Human primary myoblast-to-myotube differentiation without IGF1: day 10 versus day 1 (rows 1–345 of 1035)

CD56-positive myoblasts from human vastus lateralis biopsies were switched to serum-free fusion medium containing palmitate, oleate and carnitine, with no added growth factor. Cells were sampled one day and ten days after differentiation was induced. Over this period myoblasts leave the cell cycle and fuse into multinucleated myotubes that assemble contractile sarcomeres.

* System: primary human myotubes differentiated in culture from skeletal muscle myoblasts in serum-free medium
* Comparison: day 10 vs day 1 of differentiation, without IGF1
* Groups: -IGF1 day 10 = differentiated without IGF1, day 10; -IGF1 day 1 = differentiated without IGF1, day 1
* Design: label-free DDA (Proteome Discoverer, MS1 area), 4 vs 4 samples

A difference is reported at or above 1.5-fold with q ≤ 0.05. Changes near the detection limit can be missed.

Of 4778 proteins compared, 570 were higher and 465 lower in “-IGF1 day 10” than in “-IGF1 day 1”.

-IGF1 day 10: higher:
gene name,protein,factor,consistent replicates
TNNI2,"Troponin I, fast skeletal muscle",390×,2/2
HRC,Sarcoplasmic reticulum histidine-rich calcium-binding protein,110×,4/4
MYH1,Myosin-1,74×,4/4
SRL,Sarcalumenin,57×,2/2
FOLR1,Folate receptor alpha,51×,3/3
LDB3,LIM domain-binding protein 3,48×,4/4
VIRMA,Protein virilizer homolog,46×,4/4
ACTN2,Alpha-actinin-2,39×,4/4
TNNT2,"Troponin T, cardiac muscle",36×,4/4
MYBPH,Myosin-binding protein H,35×,4/4
ITGB1BP2,Integrin beta-1-binding protein 2,29×,2/2
CASQ2,Calsequestrin-2,28×,4/4
MYH7,Myosin-7,27×,4/4
TPD52L1,Tumor protein D53,27×,4/4
MYL4,Myosin light chain 4,23×,4/4
PARN,Poly(A)-specific ribonuclease PARN,23×,4/4
TNNC1,"Troponin C, slow skeletal and cardiac muscles",22×,4/4
C1orf198,Uncharacterized protein C1orf198,22×,3/3
MYL5,Myosin light chain 5,21×,4/4
COL15A1,Collagen alpha-1(XV) chain,20×,2/2
WWTR1,WW domain-containing transcription regulator protein 1,19×,2/2
GM2A,Ganglioside GM2 activator,18×,4/4
TBC1D9B,TBC1 domain family member 9B,17×,4/4
BIN1,Myc box-dependent-interacting protein 1,17×,4/4
MYOZ2,Myozenin-2,17×,4/4
SLC25A46,Mitochondrial outer membrane protein SLC25A46,16×,4/4
HSPB2,Heat shock protein beta-2,16×,2/2
LMBRD2,G-protein coupled receptor-associated protein LMBRD2,16×,4/4
ACTA1,"Actin, alpha skeletal muscle",16×,2/2
MYL6B,Myosin light chain 6B,16×,4/4
SCD,Stearoyl-CoA desaturase,15×,4/4
TPM2,Tropomyosin beta chain,14×,4/4
NPNT,Nephronectin,13×,2/2
FDFT1,Squalene synthase,13×,4/4
TNNC2,"Troponin C, skeletal muscle",13×,4/4
PPP2R1B,Serine/threonine-protein phosphatase 2A 65 kDa regulatory subunit A beta isoform,12×,4/4
SH3BGR,SH3 domain-binding glutamic acid-rich protein,12×,4/4
MYH8,Myosin-8,11×,4/4
CAV3,Caveolin-3,9.8×,4/4
KLHL41,Kelch-like protein 41,9.7×,4/4
ANK3,Ankyrin-3,9.5×,4/4
TNNT3,"Troponin T, fast skeletal muscle",9.4×,4/4
DPYSL5,Dihydropyrimidinase-related protein 5,9.4×,4/4
ARPP21,cAMP-regulated phosphoprotein 21,9.3×,2/2
REEP1,Receptor expression-enhancing protein 1,8.7×,4/4
CKM,Creatine kinase M-type,8.6×,4/4
HMGCS1,"Hydroxymethylglutaryl-CoA synthase, cytoplasmic",8.5×,4/4
MYH3,Myosin-3,8.4×,4/4
DCAF13,DDB1- and CUL4-associated factor 13,8×,4/4
HSPB3,Heat shock protein beta-3,7.9×,4/4
F13A1,Coagulation factor XIII A chain,7.7×,4/4
MYH2,Myosin-2,7.6×,4/4
PRKG1,cGMP-dependent protein kinase 1,7.5×,4/4
POTEF,POTE ankyrin domain family member F,7.4×,4/4
ABLIM3,Actin-binding LIM protein 3,7.4×,4/4
EFHD1,EF-hand domain-containing protein D1,7.2×,4/4
DPP4,Dipeptidyl peptidase 4,7.1×,4/4
SMTN,Smoothelin,7×,4/4
WDR47,WD repeat-containing protein 47,7×,4/4
CACNG1,Voltage-dependent calcium channel gamma-1 subunit,7×,4/4
LRBA,Lipopolysaccharide-responsive and beige-like anchor protein,6.9×,4/4
KRR1,KRR1 small subunit processome component homolog,6.8×,4/4
FRG1,Protein FRG1,6.8×,4/4
DHCR7,7-dehydrocholesterol reductase,6.7×,4/4
AIF1L,Allograft inflammatory factor 1-like,6.7×,4/4
CARNS1,Carnosine synthase 1,6.6×,4/4
TNNI1,"Troponin I, slow skeletal muscle",6.5×,4/4
SYNPO2,Synaptopodin-2,6.4×,4/4
ABLIM1,Actin-binding LIM protein 1,6.1×,4/4
TMOD1,Tropomodulin-1,5.9×,4/4
GABARAPL2,Gamma-aminobutyric acid receptor-associated protein-like 2,5.9×,4/4
APAF1,Apoptotic protease-activating factor 1,5.8×,4/4
FAM3C,Protein FAM3C,5.7×,4/4
SETD7,Histone-lysine N-methyltransferase SETD7,5.6×,4/4
FDPS,Farnesyl pyrophosphate synthase,5.4×,4/4
KLHL30,Kelch-like protein 30,5.4×,3/3
ULK3,Serine/threonine-protein kinase ULK3,5.3×,3/3
NACA,"Nascent polypeptide-associated complex subunit alpha, muscle-specific form",5.3×,4/4
NUDT1,Oxidized purine nucleoside triphosphate hydrolase,5.3×,4/4
POLR2C,DNA-directed RNA polymerase II subunit RPB3,5.2×,4/4
PRXL2A,Peroxiredoxin-like 2A,5.2×,4/4
MSMO1,Methylsterol monooxygenase 1,5.2×,4/4
MTSS2,Protein MTSS 2,5.1×,4/4
EXOC1,Exocyst complex component 1,5.1×,4/4
JPH3,Junctophilin-3,5×,4/4
ARL6IP6,ADP-ribosylation factor-like protein 6-interacting protein 6,4.9×,2/2
MDK,Midkine,4.9×,4/4
KIF2A,Kinesin-like protein KIF2A,4.9×,4/4
ACSL1,Long-chain-fatty-acid--CoA ligase 1,4.9×,4/4
LGALS7,Galectin-7,4.8×,2/2
SGCG,Gamma-sarcoglycan,4.8×,4/4
DMPK,Myotonin-protein kinase,4.8×,4/4
ENO3,Beta-enolase,4.8×,4/4
FABP3,"Fatty acid-binding protein, heart",4.7×,4/4
CCDC141,Coiled-coil domain-containing protein 141,4.6×,4/4
ALPK3,Alpha-protein kinase 3,4.6×,4/4
SIRT2,NAD-dependent protein deacetylase sirtuin-2,4.6×,4/4
PDE2A,"cGMP-dependent 3',5'-cyclic phosphodiesterase",4.5×,3/3
HSPA6,Heat shock 70 kDa protein 6,4.5×,2/2
INPPL1,"Phosphatidylinositol 3,4,5-trisphosphate 5-phosphatase 2",4.5×,4/4
CORO7,Coronin-7,4.5×,4/4
HSD17B8,(3R)-3-hydroxyacyl-CoA dehydrogenase,4.5×,3/3
IDI1,Isopentenyl-diphosphate Delta-isomerase 1,4.5×,4/4
NCAM1,Neural cell adhesion molecule 1,4.5×,4/4
MIB1,E3 ubiquitin-protein ligase MIB1,4.4×,4/4
MYH6,Myosin-6,4.3×,4/4
PJA2,E3 ubiquitin-protein ligase Praja-2,4.3×,4/4
MYL6,Myosin light polypeptide 6,4.3×,4/4
MYH4,Myosin-4,4.3×,2/2
ISYNA1,Inositol-3-phosphate synthase 1,4.3×,4/4
TACC2,Transforming acidic coiled-coil-containing protein 2,4.2×,4/4
RAPGEF1,Rap guanine nucleotide exchange factor 1,4.2×,4/4
MTMR12,Myotubularin-related protein 12,4.2×,4/4
NAA30,N-alpha-acetyltransferase 30,4.1×,2/2
DCLK2,Serine/threonine-protein kinase DCLK2,4.1×,3/3
CDK18,Cyclin-dependent kinase 18,4.1×,4/4
EHBP1L1,EH domain-binding protein 1-like protein 1,4.1×,4/4
MYL2,"Myosin regulatory light chain 2, ventricular/cardiac muscle isoform",4.1×,4/4
NES,Nestin,4.1×,4/4
TRIT1,tRNA dimethylallyltransferase,4.1×,4/4
XIRP1,Xin actin-binding repeat-containing protein 1,4.1×,4/4
LRRN4CL,LRRN4 C-terminal-like protein,4×,3/3
PPL,Periplakin,3.9×,4/4
JAM2,Junctional adhesion molecule B,3.9×,4/4
MTHFD2,"Bifunctional methylenetetrahydrofolate dehydrogenase/cyclohydrolase, mitochondrial",3.9×,4/4
WDR36,WD repeat-containing protein 36,3.7×,4/4
MVD,Diphosphomevalonate decarboxylase,3.7×,4/4
NCCRP1,F-box only protein 50,3.7×,3/3
AVL9,Late secretory pathway protein AVL9 homolog,3.7×,3/3
TTC9,Tetratricopeptide repeat protein 9A,3.6×,4/4
TRIM55,Tripartite motif-containing protein 55,3.6×,4/4
MOB1B,MOB kinase activator 1B,3.6×,4/4
MYL11,Myosin regulatory light chain 11,3.5×,4/4
JPH1,Junctophilin-1,3.5×,4/4
FHL3,Four and a half LIM domains protein 3,3.5×,3/3
TARS2,"Threonine--tRNA ligase, mitochondrial",3.5×,4/4
MTOR,Serine/threonine-protein kinase mTOR,3.5×,4/4
PI4K2A,Phosphatidylinositol 4-kinase type 2-alpha,3.5×,4/4
AFAP1L1,Actin filament-associated protein 1-like 1,3.5×,3/3
JPH2,Junctophilin-2,3.5×,4/4
HGH1,Protein HGH1 homolog,3.5×,4/4
ANKRD2,Ankyrin repeat domain-containing protein 2,3.5×,4/4
APOBEC2,C->U-editing enzyme APOBEC-2,3.4×,4/4
GSPT2,Eukaryotic peptide chain release factor GTP-binding subunit ERF3B,3.4×,4/4
ATP6V0D1,V-type proton ATPase subunit d 1,3.4×,4/4
DHRS4,Dehydrogenase/reductase SDR family member 4,3.3×,4/4
MMAB,Corrinoid adenosyltransferase MMAB,3.3×,4/4
SFT2D2,Vesicle transport protein SFT2B,3.3×,2/2
ATAT1,Alpha-tubulin N-acetyltransferase 1,3.3×,4/4
CSRP3,Cysteine and glycine-rich protein 3,3.3×,4/4
GDF15,Growth/differentiation factor 15,3.3×,4/4
APOO,MICOS complex subunit MIC26,3.3×,4/4
GPNMB,Transmembrane glycoprotein NMB,3.2×,4/4
RTN4,Reticulon-4,3.2×,4/4
SMYD1,Histone-lysine N-methyltransferase SMYD1,3.2×,4/4

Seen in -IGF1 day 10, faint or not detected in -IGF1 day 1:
gene,description,replicates detected
SYNGR2,Synaptogyrin-2,4/4
ANK1,Ankyrin-1,4/4
WNK2,Serine/threonine-protein kinase WNK2,4/4
TFCP2L1,Transcription factor CP2-like protein 1,4/4
MKNK1,MAP kinase-interacting serine/threonine-protein kinase 1,4/4
ACYP2,Acylphosphatase-2,4/4
SSPN,Sarcospan,4/4
PPP2R3B,Serine/threonine-protein phosphatase 2A regulatory subunit B'' subunit beta,4/4
DHCR24,Delta(24)-sterol reductase,4/4
AKAP6,A-kinase anchor protein 6,4/4
COBL,Protein cordon-bleu,4/4
FHIP2B,FHF complex subunit HOOK-interacting protein 2B,4/4
PTGS1,Prostaglandin G/H synthase 1,4/4
RSC1A1,Regulatory solute carrier protein family 1 member 1,4/4

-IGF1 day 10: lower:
symbol,protein name,factor,consistent replicates
MCM4,DNA replication licensing factor MCM4,16×,4/4
TRIP13,Pachytene checkpoint protein 2 homolog,12×,3/3
CLIC3,Chloride intracellular channel protein 3,9.2×,3/3
KCTD10,BTB/POZ domain-containing adapter for CUL3-mediated RhoA degradation protein 3,8.5×,4/4
MCM7,DNA replication licensing factor MCM7,8.5×,4/4
SASH1,SAM and SH3 domain-containing protein 1,7.3×,4/4
MED20,Mediator of RNA polymerase II transcription subunit 20,7×,2/2
SCUBE3,"Signal peptide, CUB and EGF-like domain-containing protein 3",7×,2/2
FBLN1,Fibulin-1,6.8×,4/4
NT5DC2,5'-nucleotidase domain-containing protein 2,6.6×,4/4
FAM91A1,Protein FAM91A1,6.6×,4/4
MICAL2,[F-actin]-monooxygenase MICAL2,6.6×,4/4
RAC2,Ras-related C3 botulinum toxin substrate 2,6.3×,4/4
CRLF1,Cytokine receptor-like factor 1,6.1×,2/2
STK4,Serine/threonine-protein kinase 4,6×,4/4
IGFBP3,Insulin-like growth factor-binding protein 3,5.9×,4/4
RAB3B,Ras-related protein Rab-3B,5.7×,4/4
TK2,"Thymidine kinase 2, mitochondrial",5.6×,4/4
RFC3,Replication factor C subunit 3,5.6×,4/4
RAB6D,Ras-related protein Rab-6D,5.4×,4/4
ANXA10,Annexin A10,5.4×,4/4
PODXL,Podocalyxin,5.4×,4/4
CDK1,Cyclin-dependent kinase 1,5.3×,3/3
PEG10,Retrotransposon-derived protein PEG10,5.1×,4/4
MCM3,DNA replication licensing factor MCM3,4.8×,4/4
TGFBI,Transforming growth factor-beta-induced protein ig-h3,4.7×,4/4
F3,Tissue factor,4.6×,4/4
C1GALT1,Glycoprotein-N-acetylgalactosamine 3-beta-galactosyltransferase 1,4.5×,2/2
ENPP1,Ectonucleotide pyrophosphatase/phosphodiesterase family member 1,4.4×,4/4
SIPA1L1,Signal-induced proliferation-associated 1-like protein 1,4.4×,4/4
PEDS1,Plasmanylethanolamine desaturase 1,4.2×,3/3
RFK,Riboflavin kinase,4.1×,3/3
DHX8,ATP-dependent RNA helicase DHX8,4×,4/4
CORO1A,Coronin-1A,3.9×,4/4
FEN1,Flap endonuclease 1,3.9×,4/4
MYLK,"Myosin light chain kinase, smooth muscle",3.9×,4/4
DOCK5,Dedicator of cytokinesis protein 5,3.9×,4/4
WARS2,"Tryptophan--tRNA ligase, mitochondrial",3.9×,4/4
SAMD9,Sterile alpha motif domain-containing protein 9,3.9×,4/4
SMC4,Structural maintenance of chromosomes protein 4,3.8×,4/4
TNFRSF10B,Tumor necrosis factor receptor superfamily member 10B,3.8×,4/4
GREM1,Gremlin-1,3.8×,4/4
BRD4,Bromodomain-containing protein 4,3.8×,3/3
RALGPS2,Ras-specific guanine nucleotide-releasing factor RalGPS2,3.7×,4/4
GJA1,Gap junction alpha-1 protein,3.6×,4/4
DKK1,Dickkopf-related protein 1,3.6×,3/3
RAPGEF6,Rap guanine nucleotide exchange factor 6,3.5×,4/4
NDRG1,Protein NDRG1,3.5×,4/4
ITGB2,Integrin beta-2,3.5×,3/3
MCM6,DNA replication licensing factor MCM6,3.5×,4/4
THOC3,THO complex subunit 3,3.5×,4/4
BSDC1,BSD domain-containing protein 1,3.4×,3/3
ENG,Endoglin,3.4×,4/4
MAD2L1,Mitotic spindle assembly checkpoint protein MAD2A,3.4×,4/4
C17orf75,Protein Njmu-R1,3.4×,4/4
STXBP5,Syntaxin-binding protein 5,3.3×,4/4
ZNF787,Zinc finger protein 787,3.3×,4/4
APOBEC3C,DNA dC->dU-editing enzyme APOBEC-3C,3.3×,4/4
LPCAT1,Lysophosphatidylcholine acyltransferase 1,3.2×,4/4
CPSF2,Cleavage and polyadenylation specificity factor subunit 2,3.2×,4/4
PLA2G4A,Cytosolic phospholipase A2,3.2×,3/3
ALPL,"Alkaline phosphatase, tissue-nonspecific isozyme",3.2×,4/4
NOTCH2,Neurogenic locus notch homolog protein 2,3.2×,4/4
NDC80,Kinetochore protein NDC80 homolog,3.1×,3/3
CD274,Programmed cell death 1 ligand 1,3.1×,2/2
GALNT5,Polypeptide N-acetylgalactosaminyltransferase 5,3.1×,4/4
DICER1,Endoribonuclease Dicer,3.1×,4/4
MPP1,55 kDa erythrocyte membrane protein,3.1×,3/3
PLOD2,"Procollagen-lysine,2-oxoglutarate 5-dioxygenase 2",3×,4/4
EGFR,Epidermal growth factor receptor,3×,4/4
TFPI2,Tissue factor pathway inhibitor 2,3×,4/4
OARD1,ADP-ribose glycohydrolase OARD1,3×,4/4
TMEM70,"Transmembrane protein 70, mitochondrial",3×,4/4
SUPT6H,Transcription elongation factor SPT6,3×,4/4
FBLN2,Fibulin-2,3×,4/4
PHF6,PHD finger protein 6,3×,4/4
AMPD3,AMP deaminase 3,3×,4/4
PAPSS2,Bifunctional 3'-phosphoadenosine 5'-phosphosulfate synthase 2,2.9×,4/4
MAD1L1,Mitotic spindle assembly checkpoint protein MAD1,2.9×,4/4
CAPN5,Calpain-5,2.9×,4/4
MRC2,C-type mannose receptor 2,2.9×,4/4
EPHA2,Ephrin type-A receptor 2,2.9×,4/4
TFE3,Transcription factor E3,2.9×,2/2
SHMT1,"Serine hydroxymethyltransferase, cytosolic",2.9×,4/4
IRAK4,Interleukin-1 receptor-associated kinase 4,2.9×,4/4
MMP14,Matrix metalloproteinase-14,2.9×,4/4
PTGR3,Prostaglandin reductase 3,2.9×,4/4
PPT1,Palmitoyl-protein thioesterase 1,2.8×,4/4
ELAC2,Zinc phosphodiesterase ELAC protein 2,2.8×,4/4
NUDT4,Diphosphoinositol polyphosphate phosphohydrolase 2,2.8×,3/3
RECK,Reversion-inducing cysteine-rich protein with Kazal motifs,2.8×,4/4
CASP6,Caspase-6,2.8×,4/4
PNP,Purine nucleoside phosphorylase,2.7×,4/4
PFKP,"ATP-dependent 6-phosphofructokinase, platelet type",2.7×,4/4
USP4,Ubiquitin carboxyl-terminal hydrolase 4,2.7×,4/4
PTGES,Prostaglandin E synthase,2.7×,4/4
ANP32B,Acidic leucine-rich nuclear phosphoprotein 32 family member B,2.7×,4/4
ALCAM,CD166 antigen,2.7×,4/4
NXT1,NTF2-related export protein 1,2.7×,4/4
GLYR1,Cytokine-like nuclear factor N-PAC,2.7×,4/4
STK17B,Serine/threonine-protein kinase 17B,2.7×,4/4
MYO9B,Unconventional myosin-IXb,2.7×,4/4
PDCL,Phosducin-like protein,2.7×,4/4
PXDN,Peroxidasin homolog,2.7×,4/4
SRPK1,SRSF protein kinase 1,2.7×,4/4
SLC16A3,Monocarboxylate transporter 4,2.7×,4/4
AK5,Adenylate kinase isoenzyme 5,2.6×,4/4
GGCX,Vitamin K-dependent gamma-carboxylase,2.6×,4/4
GATAD2A,Transcriptional repressor p66-alpha,2.6×,4/4
AQR,RNA helicase aquarius,2.6×,3/3
WDR48,WD repeat-containing protein 48,2.6×,3/3
MRPL49,Large ribosomal subunit protein mL49,2.6×,4/4
PTPRF,Receptor-type tyrosine-protein phosphatase F,2.6×,4/4
MCM5,DNA replication licensing factor MCM5,2.6×,4/4
ANP32E,Acidic leucine-rich nuclear phosphoprotein 32 family member E,2.6×,4/4
IWS1,Protein IWS1 homolog,2.6×,4/4
ATP1B1,Sodium/potassium-transporting ATPase subunit beta-1,2.6×,4/4
CERS2,Ceramide synthase 2,2.6×,4/4
SLC39A14,Metal cation symporter ZIP14,2.6×,4/4
DIDO1,Death-inducer obliterator 1,2.6×,4/4
CXCL12,Stromal cell-derived factor 1,2.5×,4/4
SULF1,Extracellular sulfatase Sulf-1,2.5×,4/4
RDX,Radixin,2.5×,4/4
DNAJC9,DnaJ homolog subfamily C member 9,2.5×,4/4
SLC30A7,Zinc transporter 7,2.5×,4/4
NCEH1,Neutral cholesterol ester hydrolase 1,2.5×,4/4
COL4A2,Collagen alpha-2(IV) chain,2.5×,4/4
GTF2E2,Transcription initiation factor IIE subunit beta,2.5×,4/4
CDC42EP3,Cdc42 effector protein 3,2.5×,4/4
HMGB3,High mobility group protein B3,2.4×,4/4
RRM1,Ribonucleoside-diphosphate reductase large subunit,2.4×,4/4
POP4,Ribonuclease P protein subunit p29,2.4×,4/4
TRIM38,E3 ubiquitin-protein ligase TRIM38,2.4×,4/4
CHRNA1,Acetylcholine receptor subunit alpha,2.4×,4/4
STEAP3,Metalloreductase STEAP3,2.4×,4/4
MINPP1,Multiple inositol polyphosphate phosphatase 1,2.4×,4/4
LSM2,U6 snRNA-associated Sm-like protein LSm2,2.4×,4/4
PDCD4,Programmed cell death protein 4,2.4×,4/4
TNS3,Tensin-3,2.4×,4/4
SUMF2,Inactive C-alpha-formylglycine-generating enzyme 2,2.4×,4/4
UTP15,U3 small nucleolar RNA-associated protein 15 homolog,2.4×,4/4
TMTC3,Protein O-mannosyl-transferase TMTC3,2.4×,4/4
ICAM1,Intercellular adhesion molecule 1,2.4×,4/4
PYCARD,Apoptosis-associated speck-like protein containing a CARD,2.4×,4/4
VRK1,Serine/threonine-protein kinase VRK1,2.3×,4/4
APPL2,DCC-interacting protein 13-beta,2.3×,4/4
NECAP2,Adaptin ear-binding coat-associated protein 2,2.3×,4/4
FKBP14,Peptidyl-prolyl cis-trans isomerase FKBP14,2.3×,4/4
TWF1,Twinfilin-1,2.3×,4/4
TNFAIP8L3,Tumor necrosis factor alpha-induced protein 8-like protein 3,2.3×,3/3
TCP11L1,T-complex protein 11-like protein 1,2.3×,4/4
RYR3,Ryanodine receptor 3,2.3×,4/4
SULT1A4,Sulfotransferase 1A4,2.3×,4/4
PCYOX1L,Prenylcysteine oxidase 1-like,2.3×,4/4
TIA1,Cytotoxic granule associated RNA binding protein TIA1,2.3×,4/4

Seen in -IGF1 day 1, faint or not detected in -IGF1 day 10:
gene,description,replicates detected
SPC25,Kinetochore protein Spc25,4/4
CYP27A1,"Sterol 26-hydroxylase, mitochondrial",4/4
SEPTIN6,Septin-6,4/4
MRPL14,Large ribosomal subunit protein uL14m,4/4
ADCY7,Adenylate cyclase type 7,4/4
RFC1,Replication factor C subunit 1,4/4
VASN,Vasorin,4/4
MZT2B,Mitotic-spindle organizing protein 2B,4/4
FGFR4,Fibroblast growth factor receptor 4,4/4
NCAPH,Condensin complex subunit 2,4/4
GAS1,Growth arrest-specific protein 1,4/4
UHRF2,E3 ubiquitin-protein ligase UHRF2,4/4
CHD1L,Chromodomain-helicase-DNA-binding protein 1-like,4/4
RRAD,GTP-binding protein RAD,4/4
MBOAT2,Membrane-bound glycerophospholipid O-acyltransferase 2,4/4
TDP1,Tyrosyl-DNA phosphodiesterase 1,4/4
RIPOR2,Rho family-interacting cell polarization regulator 2,4/4
EIF4ENIF1,Eukaryotic translation initiation factor 4E transporter,4/4
POLD1,DNA polymerase delta catalytic subunit,4/4
NFX1,Transcriptional repressor NF-X1,4/4
SMARCD2,SWI/SNF-related matrix-associated actin-dependent regulator of chromatin subfamily D member 2,4/4

The rising side is dominated by contractile and sarcoplasmic reticulum calcium-handling proteins, including TNNI2, MYH1, MYH7, ACTN2, ACTA1, HRC, CASQ2 and SRL. Replication and mitosis proteins (MCM3, MCM4, MCM7, CDK1, RFC3, TRIP13) fall, which fits withdrawal from the cell cycle. Day 1 cultures are still mostly mononucleated myoblasts, so the comparison is between cell states as much as between time points.